ufl1 E3 UFM1-protein ligase 1 in Danio rerio [Q6PGY6]

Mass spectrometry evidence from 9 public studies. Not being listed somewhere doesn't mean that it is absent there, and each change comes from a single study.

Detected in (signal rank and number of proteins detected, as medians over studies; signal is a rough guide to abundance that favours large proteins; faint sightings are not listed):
- retina [#410 of 1300 (1 study)]
- liver [#1100 of 5200 (1 study)]
- PAC2 cells [#1500 of 6400 (1 study)]
- larva [#1800 of 6000 (1 study)]
- larval trunk [#2200 of 5700 (1 study)]
- ventricle [#2200 of 5000 (1 study)]
- atrium [#2400 of 5300 (1 study)]
- embryo [#2500 of 5700 (2 studies, 1600 to 3400)]
- sperm [#2700 of 4700 (1 study)]